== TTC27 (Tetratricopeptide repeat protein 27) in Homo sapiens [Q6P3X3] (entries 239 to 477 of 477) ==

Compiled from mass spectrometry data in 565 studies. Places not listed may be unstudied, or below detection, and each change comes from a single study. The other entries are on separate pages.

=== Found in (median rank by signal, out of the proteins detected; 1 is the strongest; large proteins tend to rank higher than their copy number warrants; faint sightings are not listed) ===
- HFFF-TERT fibroblasts (Homo sapiens with human cytomegalovirus): no. 3200 of 5800 (1 study)
- acute myeloid leukemia cells: no. 2800 of 4300 (1 study)
- 293T cells: no. 3700 of 7600 (1 study)
- KG-1 cells: no. 3300 of 6000 (1 study)
- cancer-associated fibroblasts: no. 3500 of 6700 (2 studies, 3000 to 4000)
- MV4-11 cells: no. 3600 of 7000 (4 studies, 3300 to 4500)
- SUM159PT cells: no. 3200 of 5600 (5 studies, 1900 to 3400)
- lentoid bodies: no. 4000 of 8700 (1 study)
- BJ-5ta cells: no. 3500 of 6400 (1 study)
- QBI-293 cells: no. 3600 of 7000 (1 study)
- Huh7 cells (Homo sapiens with SARS coronavirus): no. 3500 of 6500 (1 study)
- OECM-1 cells: no. 3600 of 6700 (1 study)
- KG-1a cells: no. 3400 of 6000 (1 study)
- keratinocytes: no. 2800 of 4100 (2 studies, 2700 to 2900)
- NCI-H929 cells: no. 4000 of 8500 (1 study)
- NT2-D1 cells: no. 3100 of 4800 (1 study)
- Calu-3 cells: no. 3800 of 7400 (2 studies, 3600 to 4100)
- brain endothelial cells: no. 4100 of 8500 (1 study)
- SNU-423 cells: no. 3600 of 6600 (1 study)
- BT-20 cells: no. 4000 of 8100 (1 study)
- HepAD38 cells: no. 3000 of 4400 (1 study)
- lung: no. 4400 of 9800 (2 studies, 3100 to 5700)
- A549-ACE2 cells (Homo sapiens with Severe acute respiratory syndrome-related coronavirus): no. 3400 of 5700 (1 study)
- synovial fibroblasts: no. 3500 of 6000 (1 study)
- SK-N-BE(2) cells (Homo sapiens with Human alphaherpesvirus 3): no. 3400 of 5600 (1 study)
- KM12 cells: no. 3300 of 5500 (2 studies, 2000 to 4700)
- Huh7 cells (Homo sapiens with Severe acute respiratory syndrome coronavirus 2): no. 3900 of 7600 (1 study)
- cholangiocytes: no. 3900 of 7500 (1 study)
- EA.hy926 cells: no. 4000 of 7900 (2 studies, 3900 to 4100)
- LNCaP cells: no. 3600 of 6300 (5 studies, 2700 to 4100)
- glioma stem cells: no. 4200 of 8500 (2 studies, 3700 to 4700)
- NB4 cells: no. 3500 of 6000 (1 study)
- mesangial cells: no. 3800 of 6800 (1 study)
- ML-2 cells: no. 3500 of 5800 (1 study)
- ME-1 cells: no. 3500 of 5800 (1 study)
- Huh7 cells: no. 4000 of 7600 (7 studies, 3200 to 4900)
- glioblastoma cells: no. 4300 of 8700 (2 studies, 4000 to 4500)
- H441 cells: no. 4000 of 7700 (2 studies, 3600 to 4500)
- choroid plexus organoids: no. 3700 of 6300 (1 study)
- Ewing sarcoma cells: no. 3900 of 7300 (1 study)
- colon organoids: no. 4000 of 7500 (1 study)
- dermal fibroblasts: no. 4000 of 7500 (2 studies, 3800 to 4200)
- 1321N1 cells: no. 4800 of 11000 (1 study)
- Hep3B2.1-7 cells: no. 3800 of 6600 (1 study)
- iPSC-derived retinal pigment epithelium: no. 4000 of 7600 (1 study)
- Ewing sarcoma xenograft tumors (Homo sapiens with Mus musculus): no. 3500 of 5600 (1 study)
- BT-474 cells: no. 3600 of 6100 (3 studies, 3400 to 3700)
- HBEC3-KT cells: no. 3200 of 4600 (1 study)
- ERα-CALUX cells: no. 3200 of 4700 (1 study)
- SU.86.86 cells: no. 4200 of 7900 (1 study)
- SET-2 cells: no. 3600 of 5900 (1 study)
- Panc 10.05 cells: no. 3500 of 5500 (1 study)
- HMC3 cells: no. 4300 of 8100 (2 studies, 3600 to 5000)
- HUVEC-CS cells: no. 3600 of 5900 (1 study)
- hepatic stellate cells: no. 3800 of 6400 (1 study)
- SK-N-BE(2) cells: no. 3900 of 6600 (2 studies, 3400 to 4300)
- kidney endothelial cells: no. 4400 of 8500 (1 study)
- CD34+ hematopoietic stem/progenitor cells: no. 4000 of 7000 (1 study)
- Flp-In T-REx 293 cells: no. 4400 of 8300 (1 study)
- MNT-1 cells: no. 3600 of 5800 (2 studies, 2300 to 5000)
- colon cancer cells: no. 3800 of 6100 (1 study)
- skin organoid epidermis: no. 4000 of 7100 (1 study)
- mobilized peripheral blood CD34+ cells: no. 4400 of 8300 (1 study)
- MM6 cells: no. 3700 of 5900 (1 study)
- SW1990 cells: no. 4100 of 7000 (1 study)
- bone marrow mesenchymal stromal cells: no. 3700 of 5800 (1 study)
- Mono-Mac-6 cells: no. 3800 of 6000 (1 study)
- NCI-H292 cells: no. 3800 of 6000 (1 study)
- OCI-AML2 cells: no. 3900 of 6100 (1 study)
- LP-1 cells: no. 4500 of 8100 (1 study)
- T-REx-293 cells: no. 4200 of 7100 (2 studies, 3600 to 4800)
- naive T cells: no. 3700 of 5400 (1 study)
- lung endothelial cells: no. 4600 of 8500 (1 study)
- fibroblasts (Homo sapiens with Human betaherpesvirus 5): no. 4200 of 6900 (1 study)
- BE(2)-C cells: no. 4300 of 7400 (1 study)
- transplanted colon organoids: no. 4100 of 6700 (1 study)
- cervical squamous cell carcinoma cells: no. 4000 of 6300 (1 study)
- prostate cancer cells: no. 4600 of 8400 (2 studies, 4400 to 4800)
- organotypic epidermis: no. 4200 of 6700 (1 study)
- aortic endothelial cells: no. 4700 of 8600 (1 study)
- leukemic stem/progenitor cells: no. 4500 of 7800 (1 study)
- WM239A cells: no. 4400 of 7200 (1 study)
- iPSC-derived neural cells: no. 4800 of 8300 (1 study)
- valve interstitial cells: no. 4600 of 7600 (1 study)
- KYSE-270 cells: no. 4800 of 8300 (1 study)
- bone marrow plasma cells: no. 4000 of 5900 (1 study)
- T47D cells: no. 4100 of 6200 (2 studies, 3600 to 4700)
- MCF7 and T47D cells: no. 4500 of 7400 (1 study)
- blood outgrowth endothelial cells: no. 4800 of 8300 (1 study)
- cardiac endothelial cells: no. 4900 of 8400 (1 study)
- esophagus: no. 4200 of 6000 (1 study)
- SaOS-2 cells: no. 4500 of 7000 (1 study)
- gastric cancer cell lines: no. 4700 of 7500 (1 study)
- iPSC-derived cardiomyocytes: no. 4400 of 6500 (3 studies, 3600 to 4600)
- head and neck squamous cell carcinoma tumor: no. 5200 of 9200 (1 study)
- iPSC-derived macrophages: no. 5200 of 9100 (1 study)
- neural progenitor cells: no. 4700 of 7500 (2 studies, 4500 to 5000)
- colon goblet cells: no. 4500 of 6800 (1 study)
- induced neurons: no. 4800 of 7600 (3 studies, 4400 to 5200)
- GP2d cells: no. 4600 of 6700 (1 study)
- pancreatic tumor: no. 5100 of 8200 (2 studies, 4800 to 5500)
- retinal pigment epithelium: no. 4800 of 7100 (1 study)
- liver endothelial cells: no. 5200 of 8400 (1 study)
- CD4+ T cells: no. 5000 of 7700 (2 studies, 4800 to 5200)
- TT cells: no. 5100 of 8100 (1 study)
- breast tumor: no. 4700 of 6700 (1 study)
- ovarian tumor: no. 5200 of 8100 (2 studies, 4800 to 5600)
- NCI-H660 cells: no. 5600 of 9500 (1 study)
- articular chondrocytes: no. 5000 of 7200 (1 study)
- MD55A3 cells: no. 5200 of 7700 (1 study)
- colorectal tumor: no. 5900 of 10000 (1 study)
- COR-L24 cells: no. 5500 of 8500 (1 study)
- iPSC-derived neurons: no. 5500 of 8100 (3 studies, 2600 to 5700)
- D283 Med cells: no. 6000 of 9600 (1 study)

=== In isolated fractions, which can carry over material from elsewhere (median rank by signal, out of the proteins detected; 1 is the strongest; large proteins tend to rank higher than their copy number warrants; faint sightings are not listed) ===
- SHEP21N cells, membranes: no. 450 of 3200 (1 study)
- K562 cells, NP-40-soluble fraction: no. 720 of 5400 (1 study)
- naive pluripotent stem cells, chromatin: no. 800 of 5600 (1 study)
- HEK293T cells, microsomes: no. 1200 of 6400 (1 study)
- Huh7 cells, cytoplasm: no. 1200 of 5700 (1 study)
- fibroblasts, cytosol: no. 1800 of 6100 (1 study)

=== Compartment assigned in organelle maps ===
- cytosol: U2OS cells, Flp-In 293 cells, HEK293 cells, SGBS adipocytes, A549 cells

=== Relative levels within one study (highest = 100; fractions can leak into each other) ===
- pleura cancer cell lines 100, kidney cancer cell lines 83, thyroid cancer cells 77, haematopoietic and lymphoid cancer cell lines 72, down to upper aerodigestive tract cancer cell lines 41
- RKO cells 100, induced pluripotent stem cells 75, HT-29 cells 48
- U-937 cells 100, HL-60 cells 81, RS4;11 cells 65, OCI-AML5 cells 64, down to OCI-AML2 cells 27
- HuH-6 cells 100, HuH-1 cells 95, PLC/PRF/5 cells 86, HLE cells 85, down to Huh7 cells 38
- K562 cells 100, A431 cells 87, LPS141 cells 64, SK-MEL-147 cells 61, down to MCF7 cells 35
- HPAC cells 100, PANC-1 cells 73, MIA PaCa-2 cells 65, AsPC-1 cells 48, down to SW1990 cells 30
- Huh-6 cells 100, HuH-1 cells 96, PLC/PRF/5 cells 86, PH5CM-LTb1 cells 86, down to Huh7 cells 37
- fractions of neural stem cells: cytosol 100, whole 79, nucleus 23
- fractions of HEK293T cells: whole 100, microsomes 74, REEP5-positive ER membrane vesicles 46
- fractions of HEK293T cells: whole 100, microsomes 71, SEC61b-positive ER membrane vesicles 56

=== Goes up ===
- thalidomide-degrader-resistant vs parental — human A1847 ovarian cancer cells — 1.5x (n=4)
- RTCB knockout vs non-targeting control, both pre-treated with interferon alpha — human A549 lung adenocarcinoma cells pre-treated with interferon alpha — 2.1x (n=4)
- EBV infection (2 days) vs uninfected — primary B cells isolated from human peripheral blood and cultured — 1.8x (n=3)
- EBV infection (4 days) vs uninfected — primary B cells isolated from human peripheral blood and cultured — 1.7x (n=3)
- EBV infection (7 days) vs uninfected — primary B cells isolated from human peripheral blood and cultured — 1.6x (n=3)
- EBV infection (14 days) vs uninfected — primary B cells isolated from human peripheral blood and cultured — 1.5x (n=3)
- EBV infection (28 days) vs uninfected — primary B cells isolated from human peripheral blood and cultured — 1.6x (n=3)
- DZNep vs vehicle, SARS-CoV-2 infected — primary normal human bronchial epithelial cells (NHBE) grown in culture — 1.5x (n=6)
- SARS-CoV-2 infection (24 h) vs mock — human Calu-3 cells — 1.5x (n=3)
- BRG1 knockout after 8 months vs early time point — human HCT116 colorectal cancer cells — 1.4x (n=2)
- 14 days on 2D polystyrene vs day 0 — CD34-positive hematopoietic stem cells from mobilized peripheral blood of healthy donors, expanded in vitro — 1.5x (n=4)
- iPSC 201B7 vs parental dermal fibroblasts — human induced pluripotent stem cells 201B7 vs human dermal fibroblasts HDF1388 in culture — 3.5x (n=3)
- day 60 vs day 5 of maturation, cTnC D65A mutant — human iPSC-derived cardiomyocytes — 2.3x (n=3)
- chronic BRAF-inhibitor resistant vs parental, both DMSO-treated — human K029A melanoma cells — 1.3x (n=3)
- PC3 prostate cancer cells vs benign RWPE-1 cells, both in MEM — human PC3 prostate cancer cells vs human RWPE-1 benign prostate epithelial cells — 1.6x (n=3)
- STAU1 knockdown vs control — human RD embryonal rhabdomyosarcoma cells — 1.5x (n=3)
- 48 h after enzymatic dissociation vs undissociated monolayer — human induced pluripotent stem cell-derived retinal pigment epithelium monolayers — 1.4x (n=3)
- chronic vs acute stimulation at day 6 — in vitro stimulated primary human T cells — 1.9x (n=3)
- chronic vs acute stimulation at day 8 — in vitro stimulated primary human T cells — 2x (n=3)

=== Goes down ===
- NS1 G184R vs NS1 G184 virus (F103/M106 background) — human A549 cells — 1.5x (n=6)
- osteogenic induction for 14 days vs growth medium (day 0), mock control cells — human ASC/TERT1 adipose-derived mesenchymal stem cells carrying an empty vector — 1.6x (n=3)
- osteogenic induction for 14 days vs growth medium (day 0), control shRNA cells — human ASC/TERT1 adipose-derived mesenchymal stem cells carrying a control shRNA vector — 1.6x (n=3)
- cortical organoids (IDMA medium) vs undifferentiated iPSCs — 10-week cortical organoids differentiated from human induced pluripotent stem cells vs human induced pluripotent stem cells (UCLiOO017-A-1 line) — 3.3x (n=3)
- cortical organoids (BrainPhys medium) vs undifferentiated iPSCs — 10-week cortical organoids differentiated from human induced pluripotent stem cells vs human induced pluripotent stem cells (UCLiOO017-A-1 line) — 8.6x (n=3)
- polychromatophilic stage vs late basophilic stage — FACS-sorted erythroid cells from in vitro differentiation of human CD34+ hematopoietic stem and progenitor cells — 1.6x (n=4)
- orthochromatic stage vs polychromatophilic stage — FACS-sorted erythroid cells from in vitro differentiation of human CD34+ hematopoietic stem and progenitor cells — 1.9x (n=4)
- CSC-enriched spheroids in serum-free 3D culture vs adherent parental cells in serum-containing medium — human HCT116 colorectal cancer cells — 3.8x (n=3)
- doxycycline induction of GFP-TDP-43 wild type vs uninduced — human HEK-293 cells with a doxycycline-inducible GFP-TDP-43 wild type transgene — 1.5x (n=4)
- hypoxia (1% O2, 1 week) vs normoxia (21% O2) — human HEK293 wild-type cells — 1.6x (n=3)
- chronic heat stress 39 °C for 4 days vs 37 °C, wild type — human HEK293T cells — 2.2x (n=3)
- chronic heat stress 39 °C for 1 day vs 37 °C, Hsp90α knockout — human HEK293T cells — 2.3x (n=3)
- chronic heat stress 39 °C for 4 days vs 37 °C, Hsp90α knockout — human HEK293T cells — 2.5x (n=3)
- chronic heat stress 39 °C for 1 day vs 37 °C, Hsp90β knockout — human HEK293T cells — 2.2x (n=3)
- chronic heat stress 39 °C for 4 days vs 37 °C, Hsp90β knockout — human HEK293T cells — 2.5x (n=3)
- cPDS vs untreated — human HEK293T cells — 1.6x (n=5)
- PSTK knockout vs wild type — human HT-1080 cells — 2x (n=5)
- PSTK knockout vs wild type, both treated with BSO — human HT-1080 cells — 2x (n=5)
- induced hepatocytes vs iPSCs, both control — induced hepatocytes differentiated from human iPSCs in culture vs human induced pluripotent stem cells — quantified only in iPSC control (n=5)
- Ngn2-induced neurons (18 days) vs hiPSCs — human hiPSC-derived Ngn2-induced neurons vs human hiPSCs — 6.6x (n=2)
- day 1 vs day 0 of neuronal differentiation — H9 human embryonic stem cells differentiating into induced neurons by NGN2 induction — 1.7x (n=2)
- day 2 vs day 0 of neuronal differentiation — H9 human embryonic stem cells differentiating into induced neurons by NGN2 induction — 2.5x (n=2)
- day 4 vs day 0 of neuronal differentiation — H9 human embryonic stem cells differentiating into induced neurons by NGN2 induction — 2.6x (n=2)
- day 6 vs day 0 of neuronal differentiation — H9 human embryonic stem cells differentiating into induced neurons by NGN2 induction — 3.2x (n=2); this study has 3 more such comparisons
- day 7 of neuronal induction vs undifferentiated iPSCs — human iPSC-derived cells carrying doxycycline-inducible NGN2, cultured feeder-free — 1.8x (n=3)
- day 17 of differentiation vs day 0 — human induced pluripotent stem cells differentiated into keratinocytes in culture — 2.4x (n=5)
- day 3 of neuronal differentiation vs undifferentiated iPSCs — human KOLF2.1J iPSCs differentiated into neurons in culture — 2.9x (n=5)
- day 7 of neuronal differentiation vs undifferentiated iPSCs — human KOLF2.1J iPSCs differentiated into neurons in culture — 5.7x (n=5)
- day 10 of neuronal differentiation vs undifferentiated iPSCs — human KOLF2.1J iPSCs differentiated into neurons in culture — 4.7x (n=5)
- day 14 of neuronal differentiation vs undifferentiated iPSCs — human KOLF2.1J iPSCs differentiated into neurons in culture — 3.8x (n=5); this study has 2 more such comparisons
- day 3 vs day 0 of doxycycline-induced NGN3 differentiation — human NGN3-inducible iPSC-derived neurons (NGN3m line) differentiated in culture — 1.9x (n=3)
- day 4 of differentiation vs day 0 iPSCs — human Ff-I01 iPSCs differentiated into hepatocyte-like cells in 2D culture — 1.9x (n=2)
- day 7 of differentiation vs day 0 iPSCs — human Ff-I01 iPSCs differentiated into hepatocyte-like cells in 2D culture — 3x (n=3)
- day 9 of differentiation vs day 0 iPSCs — human Ff-I01 iPSCs differentiated into hepatocyte-like cells in 2D culture — 3.2x (n=3)
- day 11 of differentiation vs day 0 iPSCs — human Ff-I01 iPSCs differentiated into hepatocyte-like cells in 2D culture — 3.8x (n=3); this study has 3 more such comparisons
- apical-out suspension culture vs Matrigel culture, both in differentiation medium for 6 days — human jejunal enteroids derived from adult stem cells — 3.1x (n=4)
- PMA vs untreated, in SNORD127-inactivated cells — human K562 cells with SNORD127 gene inactivated — 1.7x (n=3)
- PMA vs untreated, in SNORD98-inactivated cells — human K562 cells with SNORD98 gene inactivated — 1.7x (n=4)
- PMA vs untreated, in SNORD91A-inactivated cells — human K562 cells with SNORD91A gene inactivated — 1.6x (n=4)
- tamoxifen-resistant (TAMR) vs parental, both serum-starved and unstimulated — human MCF7 breast cancer cells — 2.1x (n=3)
- tamoxifen-resistant (TAMR) cells with 4-hydroxytamoxifen vs parental cells in normal medium — human MCF7 breast cancer cells — 1.7x (n=3)
- palbociclib (7 days) vs DMSO, in serum-containing medium — human MDA-MB-231 breast cancer cells — 1.5x (n=2)
- palbociclib (7 days) vs DMSO, serum-free medium for the last 24 h — human MDA-MB-231 breast cancer cells — 1.5x (n=3)
- day 2 vs day 0 of adipogenic induction, no inhibitor — human mesenchymal stem cells during induced adipogenic differentiation — 1.8x (n=3)
- ALKAL2 with lorlatinib vs ALKAL2 alone, 24 h — human NB1 neuroblastoma cells — 1.3x (n=2)
- 500 nM brequinar (7 days) vs DMSO — human PaTu-8902 pancreatic cancer cells — 1.6x (n=3)
- 5 uM brequinar (7 days) vs DMSO — human PaTu-8902 pancreatic cancer cells — 1.4x (n=3)
- day 3 vs day 0 of neuronal induction, 2D culture — human ReNcell neural stem cells differentiated into neurons — 1.7x (n=2)
- day 8 vs day 0 of neuronal induction, 2D culture — human ReNcell neural stem cells differentiated into neurons — 1.8x (n=2)
- day 18 vs day 0 of neuronal induction, 2D culture — human ReNcell neural stem cells differentiated into neurons — 1.6x (n=2)
- palbociclib 6 days vs 2 days — human RPE1 cells arrested in G1 with palbociclib — 1.3x (n=3)
- CTCF degradation by IAA (24 h) vs untreated — human SEM B-cell acute lymphoblastic leukemia cells carrying an auxin-inducible degron on CTCF — 1.4x (n=3)
- CTCF degradation by IAA (48 h) vs untreated — human SEM B-cell acute lymphoblastic leukemia cells carrying an auxin-inducible degron on CTCF — 1.6x (n=3)
- retinoic acid (7 days) vs vehicle — human SH-SY5Y neuroblastoma cells — quantified only in vehicle 7 d (n=3)
- differentiated vs undifferentiated, wild type — human SH-SY5Y neuroblastoma cells — 1.8x (n=3)
- retinoic acid in 10% FBS for 6 days vs undifferentiated — human SH-SY5Y neuroblastoma cells — 2.1x (n=3)
- retinoic acid then retinoic acid plus TPA in 10% FBS for 6 days vs undifferentiated — human SH-SY5Y neuroblastoma cells — 2x (n=3)
- retinoic acid in 3% FBS for 6 days vs undifferentiated — human SH-SY5Y neuroblastoma cells — 2.2x (n=3)
- retinoic acid then retinoic acid plus TPA in 3% FBS for 6 days vs undifferentiated — human SH-SY5Y neuroblastoma cells — 1.6x (n=3)
- Semliki Forest virus infection vs mock — human THP-1 cells — 1.7x (n=4)
- EL133 vs DMSO — human U2OS cells — 1.9x (n=4)
- EL133 vs Bardoxolone — human U2OS cells — 1.7x (n=4)

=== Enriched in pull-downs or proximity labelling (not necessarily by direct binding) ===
- 3xFLAG-AMBRA1 pull-down vs 3xFLAG alone — anti-FLAG pull-downs from human BT-12 atypical teratoid rhabdoid tumor cells — quantified only in BT12 AMBRA1 (n=5)
- 3xFLAG-AMBRA1 pull-down vs 3xFLAG alone, both with pevonedistat — anti-FLAG pull-downs from human BT-12 atypical teratoid rhabdoid tumor cells — 4.2x (n=5)
- 3xFLAG-AMBRA1 pull-down vs 3xFLAG alone, both with pevonedistat — anti-FLAG pull-downs from human BT-16 atypical teratoid rhabdoid tumor cells — 4x (n=5)
- RAF1 catalytic domain-TurboID vs GFP-TurboID, both in full medium — streptavidin pull-downs of biotinylated proteins from human cells with doxycycline-inducible TurboID fusions — 2.5x (n=3)
- wild-type (0 h) CK1α pull-down vs CK1α knockout — anti-CK1α immunoprecipitates from human cultured cells — 2.1x (n=4)
- wild-type (2 h) CK1α pull-down vs CK1α knockout — anti-CK1α immunoprecipitates from human cultured cells — 2x (n=4)
- wild-type GCase pull-down vs empty vector control — anti-FLAG pull-downs from human Flp-In T-REx HEK293 cells inducibly expressing V5-FLAG-tagged GCase or empty vector — 3.7x (n=2)
- E326K GCase pull-down vs empty vector control — anti-FLAG pull-downs from human Flp-In T-REx HEK293 cells inducibly expressing V5-FLAG-tagged GCase or empty vector — 4.3x (n=2)
- L444P GCase pull-down vs empty vector control — anti-FLAG pull-downs from human Flp-In T-REx HEK293 cells inducibly expressing V5-FLAG-tagged GCase or empty vector — 3.8x (n=2)
- anti-CCT3 IP vs mock IgG IP, cytoplasmic fraction — pull-downs from the cytoplasmic fraction of DSP-crosslinked human HEK293-F cells — quantified only in cytoplasm CCT3 (n=4)
- Halo-SAP25 1-200 pull-down vs Halo alone — Halo-tag affinity purifications from transiently transfected human 293T cells — quantified only in SAP25 1-200 (n=2)
- Halo-SAP25 del110-119 pull-down vs Halo alone — Halo-tag affinity purifications from transiently transfected human 293T cells — quantified only in SAP25 del110-119 (n=3)
- FLAG-BAD pull-down vs empty vector pull-down — anti-FLAG pull-downs from human HKE3 colon cancer cells — 4.7x (n=6)
- EV RNA-tagged pull-down vs control, 1 h co-incubation — RNA-binding protein pull-downs from human Jurkat T cells co-incubated with EVs from RBE cells — 3x (n=3)
- EV RNA-tagged pull-down vs control, 3 h co-incubation — RNA-binding protein pull-downs from human Jurkat T cells co-incubated with EVs from RBE cells — 11x (n=3)
- EV RNA-tagged pull-down vs control, 5 h co-incubation — RNA-binding protein pull-downs from human Jurkat T cells co-incubated with EVs from RBE cells — 5.9x (n=3)
- SLAP-Flag pull-down vs control pull-down — anti-Flag pull-downs from human SW620 colorectal cancer cells — 4.2x (n=3)
- G3BP1-APEX vs NES-APEX pull-down, both with QUMA-1 and arsenate stress — streptavidin pull-downs of APEX-biotinylated proteins from tetracycline-induced human U2OS cells under sodium arsenate stress — 2.2x (n=4)

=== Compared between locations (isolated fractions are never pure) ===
- late vs early endosomes, infected without amphotericin B — Homo sapiens A549 cells — 1.7x higher (n=3)
- nucleus vs cytosol, resting cells — Homo sapiens CD4+ T cells — 4.9x lower (n=3)
- membrane/organelle fraction vs cytosol, resting cells — Homo sapiens CD4+ T cells — 4x lower (n=3)
- microsomes vs cell lysate — human HEK293T cells expressing cleavable epitope-tagged REEP5 — 1.4x lower (n=3)
- microsomes vs cell lysate — human HEK293T cells expressing cleavable epitope-tagged SEC61b — 1.4x lower (n=3)
- HT-29 cells vs iPSCs — Homo sapiens — 1.5x lower (n=3)
- nucleus vs whole cell input — human neural stem cells — 3x lower (n=4)
- nucleus vs cytosol — human neural stem cells — 4.1x lower (n=4)
- RKO cells vs iPSCs — Homo sapiens — 1.3x higher (n=3)